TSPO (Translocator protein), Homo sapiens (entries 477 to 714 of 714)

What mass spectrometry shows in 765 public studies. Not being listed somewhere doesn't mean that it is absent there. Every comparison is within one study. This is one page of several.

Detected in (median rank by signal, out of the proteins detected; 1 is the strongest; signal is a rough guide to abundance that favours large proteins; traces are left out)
SNU-423 cells  no. 4500 of 6600 (1 study)
lentoid bodies  no. 5200 of 8700 (1 study)
embryonic stem cells  no. 5500 of 8900 (1 study)
LM2 cells  no. 4900 of 7100 (1 study)
embryoid bodies  no. 5600 of 8900 (1 study)
D283 Med cells  no. 5900 of 9600 (1 study)
mammary xenograft tumor (Homo sapiens with Mus musculus)  no. 5500 of 8100 (1 study)
COR-L24 cells  no. 5900 of 8500 (1 study)

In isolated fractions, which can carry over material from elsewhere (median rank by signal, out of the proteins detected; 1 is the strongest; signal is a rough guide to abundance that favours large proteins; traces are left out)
IMR-90 cells, soluble fraction  no. 20 of 7100 (1 study)
umbilical vein endothelial cells, mitochondria  no. 68 of 2900 (1 study)
foreskin fibroblasts, nucleus  no. 140 of 4500 (1 study)
fibroblasts, mitochondria-enriched membranes  no. 120 of 3100 (1 study)
IMR-90 cells, insoluble fraction  no. 200 of 7300 (1 study)
MCF-12F cells, mitochondria  no. 130 of 2100 (1 study)
umbilical vein endothelial cells, mitochondria (Homo sapiens with Acinetobacter baumannii)  no. 160 of 2600 (1 study)
MDA-MB-231 cells, mitochondria  no. 160 of 2100 (1 study)
lung, insoluble fraction  no. 150 of 1400 (1 study)
HCT116 cells, mitochondria  no. 230 of 2700 (1 study)
ARPE-19 cells, late endosomes  no. 240 of 2400 (1 study)
foreskin fibroblasts, cytoplasm  no. 380 of 5900 (1 study)
skin, amyloid fibril extract  no. 230 of 1900 (1 study)
pancreatic cancer cell lines, nucleus  no. 290 of 2800 (1 study)
T47D cells, mitochondria  no. 250 of 2100 (1 study)
HL-60 cells, SMA-resistant membranes  no. 210 of 1400 (1 study)
cerebral cortex, sarkosyl-insoluble fraction  no. 250 of 1800 (1 study)
NCI-H358 tumoroids, extracellular matrix extract  no. 300 of 2500 (1 study)
Kelly cells, plasma membrane  no. 390 of 3400 (1 study)
THP-1 macrophages, lipid droplets  no. 270 of 1600 (1 study)
dermal fibroblasts, extracellular matrix  no. 270 of 1400 (1 study)
U2OS cells, chromatin  no. 410 of 3100 (1 study)
adipocytes, extracellular vesicles  no. 240 of 920 (1 study)
SK-N-AS cells, plasma membrane  no. 520 of 4400 (1 study)
lung, soluble fraction  no. 380 of 2300 (1 study)
lung, extracellular vesicles  no. 360 of 1800 (1 study)
SK-BR-3 cells, membranes  no. 420 of 2500 (1 study)
RPMI 8226 cells, cell surface  no. 470 of 2900 (2 studies, 400 to 540)
vascular smooth muscle cells, extracellular vesicles  no. 640 of 3900 (1 study)
HEK293T cells, mitochondria  no. 560 of 2800 (1 study)
breast adipose tissue, extracellular vesicles  no. 510 of 2300 (1 study)
DOK cells, migrasomes  no. 510 of 2300 (1 study)
HEK293F cells, microsomes  no. 660 of 3500 (1 study)
PNT2 cells, membranes  no. 640 of 3000 (1 study)
NLF cells, plasma membrane  no. 780 of 4300 (1 study)
SH-SY5Y cells, plasma membrane  no. 900 of 4600 (1 study)
SK-N-BE(2)-C cells, plasma membrane  no. 930 of 4900 (1 study)
MOLM-13 cells, mitochondria  no. 620 of 2100 (1 study)
virions (Human betaherpesvirus 5 with Homo sapiens)  no. 770 of 2800 (1 study)
induced pluripotent stem cells, mitochondria-enriched membranes  no. 930 of 3300 (1 study)
cerebral cortex, microvessels  no. 1300 of 6100 (1 study)
IMR-5 cells, plasma membrane  no. 1200 of 4500 (1 study)
liver, microsomes  no. 1100 of 3800 (1 study)
glioblastoma cells, mitochondria-associated membranes  no. 1600 of 7500 (1 study)

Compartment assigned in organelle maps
mitochondrion  NCI-H1568 cells, NCI-H1975 cells, NCI-H2009 cells, NCI-H727 cells, MRC-5 cells, fibroblasts, U2OS cells, HEK293 cells, A549 cells
mitochondrial membrane  HCC827 cells, MCF7 cells, NCI-H322 cells, U251 cells

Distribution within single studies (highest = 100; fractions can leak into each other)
pleura cancer cell lines 100, thyroid cancer cells 71, kidney cancer cell lines 61, skin cancer cell lines 53, down to liver cancer cell lines 25
HCC1569 cells 100, HCC70 cells 90, BT-549 cells 63, HCC1187 cells 60, down to MCF7 cells 37
HCC2157 cells 100, SUM185PE cells 57, BT-549 cells 41, HCC1599 cells 39, down to HCC1937 cells 26
Kupffer cells 100, hepatic stellate cells 81, liver sinusoidal endothelial cells 53, hepatocytes 23
foreskin fibroblasts 100, induced pluripotent stem cells 11, embryoid bodies 9
RKO cells 100, HT-29 cells 26, induced pluripotent stem cells 13
foreskin fibroblasts 100, embryoid bodies 14, embryonic stem cells 13
foreskin fibroblasts 100, embryoid bodies 17, embryonic stem cells 15
BEL-1 cells cell surface 100, RS4;11 cells cell surface 71, BV-173 cells cell surface 58, REH cells cell surface 32, down to SEM cells cell surface 17
HL-60 cells 100, MM1 cells 77, Kasumi-1 cells 59, SKM-1 cells 58, down to UT-7 cells 10
COG-LL-355h cells 100, COG-LL-402h cells 91, NALL-1 cells 85, MHH-CALL-3 cells 79, down to MOLT-14 cells 15
SU.86.86 cells 100, KYSE-270 cells 35, COR-L24 cells 19, TT cells 7
foreskin fibroblasts 100, 2102Ep cells 7
HUVEC 100, iPSC-derived endothelial cells 67, induced pluripotent stem cells 4
CAL-33 cells 100, SK-N-AS cells 60, HEK293T cells 43, Jurkat cells 17
SNU-387 cells 100, HuH-1 cells 48, PH5CH hepatocytes 47, HLE cells 29, down to Huh7 cells 4
NCI-H1975 cells 100, A431 cells 98, NCI-H2030 cells 94, BLM cells 66, down to K562 cells 16
HPAC cells 100, AsPC-1 cells 97, Panc 10.05 cells 32, SW1990 cells 21, down to MIA PaCa-2 cells 17
LNCaP cells 100, MCF7 cells 55, U2OS cells 32, A549 cells 29, down to Jurkat cells 1
SNU-387 cells 100, HuH-1 cells 48, PH5CH cells 48, PH5CM-LTb1 cells 39, down to Huh7 cells 4
GIN31 cells 100, astrocytes 75, GIN8 cells 59, GIN28 cells 37
GIN31 cells membranes 100, astrocytes membranes 93, GIN8 cells membranes 78, GIN28 cells membranes 47
NOMO-1 cells 100, K562 cells 40, MOLM-16 cells 21
MCF10A cells 100, BT-549 cells 30, MDA-MB-231 cells 25

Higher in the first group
6 Gy irradiation (48 h) vs untreated, in PBRM1 knockout cells, in human 1BR3-hTERT immortalized fibroblasts: 1.4x (n=2)
3D culture vs 2D adherent culture, control shGFP cells, in human A673 Ewing sarcoma cells: 1.3x (n=3)
ARDS vs healthy control, in sorted CD14++CD16- classical blood monocytes of adults: 2.6x (n=4)
adipogenic differentiation (14 days) vs undifferentiated, in human bone marrow-derived mesenchymal stromal cells expanded in culture: 1.6x (n=5)
differentiated cells vs stem cells, in differentiated epithelial cells of human colon organoids grown in vitro vs stem cells of human colon organoids grown in vitro: 1.5x (n=3)
colorectal adenocarcinoma vs matched benign colonic mucosa, in colorectal adenocarcinoma tissue of colorectal cancer patients vs colonic mucosa of colorectal cancer patients: 1.5x (n=15)
cortical organoids (IDMA medium) vs undifferentiated iPSCs, in 10-week cortical organoids differentiated from human induced pluripotent stem cells vs human induced pluripotent stem cells (UCLiOO017-A-1 line): quantified only in IDMA organoid (n=3)
cortical organoids (BrainPhys medium) vs undifferentiated iPSCs, in 10-week cortical organoids differentiated from human induced pluripotent stem cells vs human induced pluripotent stem cells (UCLiOO017-A-1 line): quantified only in BrainPhys organoid (n=3)
rosiglitazone vs solvent control, in adipocytes differentiated in culture from stromal vascular fraction cells of human subcutaneous adipose tissue: 2.8x (n=7)
doxycycline-induced EWSR1-FLI1 knockdown vs untreated, in human EW-1 Ewing sarcoma cells with doxycycline-inducible EWSR1-FLI1 shRNA: 1.5x (n=3)
doxycycline-induced EWSR1-ERG knockdown vs untreated, in human EW-3 Ewing sarcoma cells with doxycycline-inducible EWSR1-ERG shRNA: 1.9x (n=3)
TGFB1 (10 ng/mL, 48 h) vs untreated, in human HCCLM3 hepatocellular carcinoma cells: 1.8x (n=3)
MRPS27 knockout vs wild type, in human HEK293 cells: 2.9x (n=4)
cycloheximide (100 µg/ml, 24 h) vs DMSO, in human HEK293 cells: 1.3x (n=3)
DMAC1 knockout vs wild type, in human HEK293T cells: 2.3x (n=3)
NDUFAF4 knockout vs wild type, in human HEK293T cells: 1.6x (n=3)
NDUFB10 knockout vs wild type, in human HEK293T cells: 1.8x (n=3)
ATP5PD knockout vs wild type, in human HEK293T cells: 1.5x (n=3)
testosterone, follistatin and myokine cocktail combined vs untreated, in human embryonic stem cell-derived skeletal muscle myotubes (GENEA016 line) differentiated in culture: 2x (n=3)
follistatin vs untreated, in human embryonic stem cell-derived skeletal muscle myotubes (GENEA016 line) differentiated in culture: 1.6x (n=3)
MG132 (from 2 h after infection) vs no MG132, in vaccinia virus infection at 12 h, in human HFFF-TERT fibroblasts: 1.5x (n=3)
venetoclax-azacitidine resistant subline vs parental, in human HL-60 acute myeloid leukemia cells: 1.5x (n=4)
day 7 vs day 0 of differentiation, in human imBMEP-A immortalized bone marrow erythroid progenitor cells: 1.9x (n=8)
replicative senescent vs proliferative, both ATP-supplemented, in NP-40-insoluble fraction of human IMR90 lung fibroblasts: 1.8x (n=4)
Inflachromene (5 days) vs untreated, in proliferative early-passage human IMR90 lung fibroblasts: 3.1x (n=3)
serum starvation (0.01% FBS, 1 day) vs complete medium, in proliferative early-passage human IMR90 lung fibroblasts: 1.6x (n=3)
day 60 vs day 5 of maturation, cTnC D65A mutant, in human iPSC-derived cardiomyocytes: quantified only in D65A day 60 flat (n=3)
iPSC-derived endothelial cells (day 21) vs undifferentiated iPSCs, in human iPSC-derived endothelial cells vs human induced pluripotent stem cells: 16x (n=3)
day 17 of differentiation vs day 0, in human induced pluripotent stem cells differentiated into keratinocytes in culture: 3x (n=5)
day 7 of differentiation vs day 0 iPSCs, in human Ff-I01 iPSCs differentiated into hepatocyte-like cells in 2D culture: 3.8x (n=3)
day 9 of differentiation vs day 0 iPSCs, in human Ff-I01 iPSCs differentiated into hepatocyte-like cells in 2D culture: 2.1x (n=3)
PMA vs untreated, in SNORD98-inactivated cells, in human K562 cells with SNORD98 gene inactivated: 1.9x (n=4)
PMA vs untreated, in SNORD91A-inactivated cells, in human K562 cells with SNORD91A gene inactivated: 2.6x (n=4)
heat shock (1 h recovery) vs mock shock, in NP-40-soluble proteins of human K562 cells: 1.4x (n=3)
imatinib-resistant ImR vs parental K562, both drug-free, in human K562 chronic myeloid leukemia cells and their imatinib-resistant derivative ImR: 1.6x (n=4)
imatinib vs untreated in K562, in human K562 chronic myeloid leukemia cells and their imatinib-resistant derivative ImR: 1.5x (n=4)
LIN28A shRNA knockdown vs scrambled shRNA, in human imatinib-resistant ImR K562 cells transduced with shRNA: 2.3x (n=3)
differentiation day 1 (24 h) vs proliferating myoblasts (day -1), in immortalized human KM155C25 skeletal muscle satellite cells: 1.3x (n=3)
differentiation day 3 (72 h) vs proliferating myoblasts (day -1), in immortalized human KM155C25 skeletal muscle satellite cells: 1.3x (n=3)
differentiation day 4 (96 h) vs proliferating myoblasts (day -1), in immortalized human KM155C25 skeletal muscle satellite cells: 1.3x (n=3)
aortic valve stenosis vs mitral valve regurgitation, in left ventricular myocardial tissue of human adults: 2.3x (n=17)
MALAT1 knockdown vs negative control, in human LM3 hepatocellular carcinoma cells: 1.9x (n=3)
apalutamide-resistant vs parental, in human LNCaP prostate cancer cells grown in 2D culture: 3.5x (n=3)
apalutamide-resistant vs parental, in human LNCaP prostate cancer cells grown as 3D organoids in matrix: 1.5x (n=4)
LNCaP prostate cancer cells vs benign RWPE-1 cells, both in MEM, in human LNCaP prostate cancer cells vs human RWPE-1 benign prostate epithelial cells: 1.9x (n=3)
3T3-L1A-derived extracellular vesicles (2 µg/ml, 48 h) vs untreated, in human MCF-7 breast cancer cells: 1.7x (n=9)
long-term estrogen-deprived (LTED) vs parental, both serum-starved and unstimulated, in human MCF7 breast cancer cells: 3.4x (n=3)
tamoxifen-resistant (TAMR) vs parental, both serum-starved and unstimulated, in human MCF7 breast cancer cells: 4.7x (n=3)
long-term estrogen-deprived (LTED) cells in their own estrogen-free medium vs parental cells in normal medium, in human MCF7 breast cancer cells: 5.7x (n=3)
tamoxifen-resistant (TAMR) cells with 4-hydroxytamoxifen vs parental cells in normal medium, in human MCF7 breast cancer cells: 7.8x (n=3)
long-term estrogen deprivation vs parental regular medium, in human MCF7 breast cancer cells: 2.6x (n=3)
palbociclib (7 days) vs DMSO, in serum-containing medium, in human MDA-MB-231 breast cancer cells: 2.6x (n=2)
palbociclib (7 days) vs DMSO, serum-free medium for the last 24 h, in human MDA-MB-231 breast cancer cells: 2.7x (n=3)
formalin-fixed paraffin-embedded vs fresh frozen preservation, in WHO grade I meningioma tumour tissue from patients: 2x (n=8)
JPH203 vs untreated, in human MIA PaCa-2 pancreatic cancer cells: 1.3x (n=3)
100 nM crenolanib vs DMSO control, in human MOLM-14 acute myeloid leukemia cells: 1.4x (n=3)
day 120 vs day 40 in hSYN1::dTomato+ neurons, in hSYN1::dTomato-positive cells FACS-sorted from telencephalic organoids grown from human H9 dual reporter stem cells: 3.6x (n=3)
DOT1L inhibitor plus EZH2 inhibitor vs DMSO, in human OCI-Ly18 diffuse large B cell lymphoma cells: 1.6x (n=4)
RMC-7977 (168 h) vs DMSO, in human PANC-1 pancreatic cancer cells: 2.3x (n=3)
pancreatic ductal adenocarcinoma vs normal, in formalin-fixed paraffin-embedded pancreas tissue from people: 3.3x (n=9)
sotorasib (3 days) vs DMSO, in human pancreatic ductal adenocarcinoma cells: 5.3x (n=3)
JWJ-01-306 (3 days) vs DMSO, in human pancreatic ductal adenocarcinoma cells: 5.2x (n=3)
500 nM brequinar (7 days) vs DMSO, in human PaTu-8902 pancreatic cancer cells: 1.3x (n=3)
5 uM brequinar (24 h) vs DMSO, in human PaTu-8988T pancreatic cancer cells: 1.4x (n=3)
PC3 prostate cancer cells vs benign RWPE-1 cells, both in MEM, in human PC3 prostate cancer cells vs human RWPE-1 benign prostate epithelial cells: 2.2x (n=3)
doxycycline-induced EWSR1-FLI1 knockdown vs untreated, in human RD-ES Ewing sarcoma cells with doxycycline-inducible EWSR1-FLI1 shRNA: 1.6x (n=3)
day 18 vs day 0 of neuronal induction, 3D culture, in human ReNcell neural stem cells differentiated into neurons: 1.5x (n=2)
10 µM TBBPA vs DMSO (8 days), in in vitro differentiated human SGBS adipocytes: 1.9x (n=4)
10 µM TCBPS vs DMSO (8 days), in in vitro differentiated human SGBS adipocytes: 1.6x (n=4)
retinoic acid in 10% FBS for 6 days vs undifferentiated, in human SH-SY5Y neuroblastoma cells: 3.3x (n=3)
retinoic acid then retinoic acid plus TPA in 10% FBS for 6 days vs undifferentiated, in human SH-SY5Y neuroblastoma cells: 2.8x (n=3)
differentiation for 10 days vs undifferentiated, wild type, in human SH-SY5Y neuroblastoma cells: 2.4x (n=3)
SW620 vs SW480 cells, in human SW620 colorectal adenocarcinoma cells vs human SW480 colorectal adenocarcinoma cells: 1.8x (n=3)
day 60 vs day 40, in intact dorsal forebrain-enriched telencephalic organoids grown from human H9 embryonic stem cells: 1.6x (n=3)
day 90 vs day 60, in intact dorsal forebrain-enriched telencephalic organoids grown from human H9 embryonic stem cells: 1.6x (n=3)
semantic dementia vs non-demented controls, in laser-microdissected grey matter of temporal cortex from human post-mortem brain: 1.6x (n=22)
Semliki Forest virus infection vs mock, in human THP-1 cells: 2.4x (n=4)
MVA infection (4 h) vs mock-infected (4 h), in PMA-differentiated human THP-1 macrophages: 1.3x (n=2)
MVA infection (12 h) vs mock-infected (12 h), in PMA-differentiated human THP-1 macrophages: 2.1x (n=2)
MVA infection with cytosine arabinoside (12 h) vs mock-infected (12 h), in PMA-differentiated human THP-1 macrophages: 1.9x (n=2)
PMA-differentiated M0 macrophages vs undifferentiated THP-1 monocytes, in PMA-differentiated human THP-1 macrophages vs human THP-1 cells: 2.6x (n=3)
DON vs untreated, in human U1 promonocytic cells latently infected with HIV-1: 1.4x (n=3)
DON plus prostratin vs untreated, in human U1 promonocytic cells latently infected with HIV-1: 1.5x (n=3)
DON vs untreated, in human U937 promonocytic cells: 1.5x (n=3)
DON plus prostratin vs untreated, in human U937 promonocytic cells: 1.4x (n=3)
stage T2-T3 grade 3 vs stage Ta grade 1 tumours, in urothelial bladder cancer tissue from patients: 4x (n=6)
reconditioning with whole blood vs decellularized, in tissue-engineered human veins: 2.8x (n=15)
aging vs control, in human WI-38 fibroblast cells: 2.3x

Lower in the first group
ITM2B knockdown vs control, in migrasomes purified from human 786-O renal carcinoma cells: 1.7x (n=3)
dBET6-resistant vs parental, in human A1847 ovarian cancer cells: 3.4x (n=4)
TGS1 knockdown vs control shRNA, in human acute myeloid leukaemia cells: 1.6x (n=3)
SARS-CoV-2 infection vs mock, in primary human brain astrocytes cultured from healthy cortical tissue: 1.8x (n=3)
HIV-1 and SARS-CoV-2 co-infection vs mock, in primary human brain astrocytes cultured from healthy cortical tissue: 2.4x (n=3)
EBV infection (2 days) vs uninfected, in primary B cells isolated from human peripheral blood and cultured: 2x (n=3)
EBV infection (4 days) vs uninfected, in primary B cells isolated from human peripheral blood and cultured: 3.5x (n=3)
EBV infection (7 days) vs uninfected, in primary B cells isolated from human peripheral blood and cultured: 4.5x (n=3)
EBV infection (14 days) vs uninfected, in primary B cells isolated from human peripheral blood and cultured: 3.3x (n=3)
EBV infection (28 days) vs uninfected, in primary B cells isolated from human peripheral blood and cultured: 3.3x (n=3)
prototypic OROV BeAn infection vs mock, in brain organoids derived from human induced pluripotent stem cells: 1.9x (n=3)
triple-negative breast tumor vs matched adjacent non-tumor tissue, in surgically resected breast tissue from patients with triple-negative breast cancer: 1.5x (n=9)
BT-549 triple-negative breast cancer cells vs non-tumorigenic MCF-10A cells, in human BT-549 breast cancer cells vs human MCF-10A breast epithelial cells: 3x (n=9)
DRESS vs healthy skin, in pan-cytokeratin-positive keratinocytes laser-microdissected from FFPE skin biopsies of people: 1.7x (n=5)
BRG1 knockout after 8 months vs early time point, in human HCT116 colorectal cancer cells: 1.6x (n=2)
AAV5 triple transfection (72 h) vs mock transfection, in human FreeStyle 293-F (HEK293) suspension cells: 2.2x (n=3)
ATPAF1, ATPAF2 and FMC1 triple knockout vs wild type, in mitoplasts from human HEK293 cells: 7.3x (n=2)
serum-free substitute vs fetal bovine serum at seeding, 3 weeks culture, in 3D spheroids of primary human hepatocytes: 1.6x (n=4)
25 µM mitragynine (24 h) vs DMSO vehicle, in human HT-29 colorectal adenocarcinoma cells: 2.5x (n=5)
50 µM mitragynine (24 h) vs DMSO vehicle, in human HT-29 colorectal adenocarcinoma cells: 2.8x (n=5)
iPSC 201B7 vs parental dermal fibroblasts, in human induced pluripotent stem cells 201B7 vs human dermal fibroblasts HDF1388 in culture: 14x (n=3)
chronic BRAF-inhibitor resistant vs parental, both DMSO-treated, in human K029A melanoma cells: 2.9x (n=3)
day 15 of differentiation vs day 0, wild type, in human LUHMES cells differentiated towards neurons in culture: quantified only in WT day 0 (n=3)
large cell neuroendocrine carcinoma vs adenocarcinoma, in early-stage non-small cell lung cancer tumours: 1.4x (n=10)
M1 macrophages vs monocytes, in monocyte-derived myeloid cells from healthy human blood donors vs monocytes from healthy human blood donors: 3.6x (n=3)
M2 macrophages vs monocytes, in monocyte-derived myeloid cells from healthy human blood donors vs monocytes from healthy human blood donors: 4x (n=3)
FGF2 (24 h) vs control, in human MCF-7 breast cancer cells: 1.7x (n=3)
MDA-MB-231 triple-negative breast cancer cells vs non-tumorigenic MCF-10A cells, in human MDA-MB-231 breast cancer cells vs human MCF-10A breast epithelial cells: 4x (n=9)
IGF1 supplementation vs none, day 5 of differentiation, in primary human myotubes differentiated in culture from skeletal muscle myoblasts in serum-free medium: 1.5x (n=4)
48 h after enzymatic dissociation vs undissociated monolayer, in human induced pluripotent stem cell-derived retinal pigment epithelium monolayers: 1.5x (n=3)
differentiated vs undifferentiated, wild type, in human SH-SY5Y neuroblastoma cells: 3.3x (n=3)
lapatinib plus human serum vs lapatinib alone, in human SK-BR-3 breast cancer cells: 2.2x (n=2)
ELX/TEZ/IVA treatment vs baseline before treatment, in sputum of people with cystic fibrosis: 1.6x (n=23)
4 days vs 0 min of differentiation, in human pluripotent stem cells differentiating into cerebral organoids: 1.4x (n=4)
8 days vs 0 min of differentiation, in human pluripotent stem cells differentiating into cerebral organoids: 1.4x (n=4)

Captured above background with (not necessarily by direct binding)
ATP5A pull-down vs mitochondrial-targeted control, empty vector, DMSO, in streptavidin pull-downs of mitochondrial fractions from human cultured cells expressing TurboID (BF) fusions: quantified only in ATP5A empty DMSO (n=3)
x-alk-IAA probe with UV vs DMSO vehicle, in neutravidin pull-downs of clicked probe-labeled proteins from human epithelial cancer cells: 8.8x (n=4)
x-alk-IAA probe with UV vs without UV, in neutravidin pull-downs of clicked probe-labeled proteins from human epithelial cancer cells: 8.3x (n=4)
EYA4-APEX vs cytosolic APEX, in APEX proximity-labelling streptavidin pull-downs from human HEK293 cells expressing mu-opioid receptor: 5.7x (n=3)
SFB-FAM134B pull-down vs SFB-empty pull-down, both with non-targeting siRNA, in pull-downs of SFB-tagged proteins from human HEK293T cells: quantified only in FAM134B NT (n=3)
Af1521 beads vs empty beads, with wild-type PARP14 expressed, in Af1521 macrodomain pull-downs from human HEK293T cells expressing YFP-PARP14 vs empty control-bead pull-downs from human HEK293T cells expressing YFP-PARP14: quantified only in WT Af1521 (n=5, technical repeats)
TOMM22-FLAG pull-down vs empty vector pull-down, in anti-FLAG pull-downs from mitochondria of human HEK293T cells: 3.5x (n=4)
TOMM22-FLAG pull-down vs empty vector pull-down, both after tBu-PhoX crosslinking, in anti-FLAG pull-downs from mitochondria of human HEK293T cells: 5x (n=5)
WEL028 (1 µM, 48 h) probe pull-down vs DMSO vehicle, FES S700C knock-in, in WEL028 probe streptavidin pull-downs from human HL-60 cells differentiated towards macrophages with PMA (16 nM, 48 h): quantified only in S700C WEL028 (n=3)
1 µM XO44 probe vs no probe (DMSO only), in XO44 probe pull-downs from human MV4-11 cells: 4.9x (n=2)
673A-Ald probe pull-down vs DMSO no-probe control, in streptavidin pull-downs from human cells with doxycycline-induced NRAS Q61R expression after 14 days of senescence induction: 2.8x (n=4)
673A-MA probe pull-down vs DMSO no-probe control, in streptavidin pull-downs from human cells with doxycycline-induced NRAS Q61R expression after 14 days of senescence induction: 8.8x (n=4)
TurboID-CSN5 with biotin vs without biotin, in streptavidin pull-downs from human RPMI8226 cells expressing TurboID-CSN5: 2.9x (n=3)
anti-SUMO2/3 IP vs control IgG IP, in wild-type cells, in immunoprecipitates from human U2OS cells: quantified only in WT SUMO2/3 IP (n=3)

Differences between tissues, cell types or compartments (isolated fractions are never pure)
embryonal carcinoma cells vs foreskin fibroblasts, in Homo sapiens: 13x lower (n=3)
adipocyte-fraction EVs vs stromal vascular fraction EVs, in Homo sapiens extracellular vesicles: 3.4x higher (n=11)
blood outgrowth endothelial cells vs umbilical vein endothelial cells, both untreated, in Homo sapiens: 2.4x higher (n=3)
membrane/organelle fraction vs cytosol, resting cells, in Homo sapiens CD4+ T cells: 3.1x higher (n=3)
isolated cerebral vessels vs bulk cortical tissue, in cortical brain tissue of healthy adult humans: 12x higher (n=4)
embryonic stem cells vs foreskin fibroblasts, in Homo sapiens: quantified only in Fibroblasts (n=3)
fibroblasts vs iPSCs, in Homo sapiens: 9x higher (n=3)
foreskin fibroblasts vs H9 embryonic stem cells, in Homo sapiens: 7.3x higher (n=3)
foreskin fibroblasts vs HS980 embryonic stem cells, in Homo sapiens: 6.1x higher (n=3)
nuclear vs cytoplasmic fraction, mock-infected, in Homo sapiens foreskin fibroblasts: 3.2x higher (n=3)
HBMEC/ciB vs hCMEC/D3 plasma membrane, in Homo sapiens plasma membrane: 1.5x lower (n=3)
hepatic stellate cells vs hepatocytes, in Homo sapiens: 3.6x higher (n=3)
HepG2 cells vs PH5CH hepatocytes, in Homo sapiens: quantified only in PH5CH (n=3)
HUVECs vs iPSCs, in Homo sapiens: 23x higher (n=3)
hiPS cells vs HEK293 cells, both carrying inducible KRAB-dCas9, in Homo sapiens: 41x lower (n=3)
liver sinusoidal endothelial cells vs hepatocytes, in Homo sapiens: 2x higher (n=3)
monocytes vs CD8+ T cells, in Homo sapiens: 6.4x higher (n=4)
hSYN1::dTomato+ neurons vs SOX2::EGFP+ progenitors at day 40, in Homo sapiens: 1.5x lower (n=3)
hSYN1::dTomato+ neurons vs SOX2::EGFP+ progenitors at day 90, in Homo sapiens: 1.9x higher (n=3)
hSYN1::dTomato+ neurons vs SOX2::EGFP+ progenitors at day 120, in Homo sapiens: 1.9x higher (n=3)
RKO cells vs iPSCs, in Homo sapiens: 7.5x higher (n=3)
RS4;11 B-ALL cells vs EBV B lymphoblastoid cells, in Homo sapiens cell surface: quantified only in RS4;11 (n=3)
SCC-25 cells vs HSC-6 cells, in Homo sapiens: 170x higher (n=3)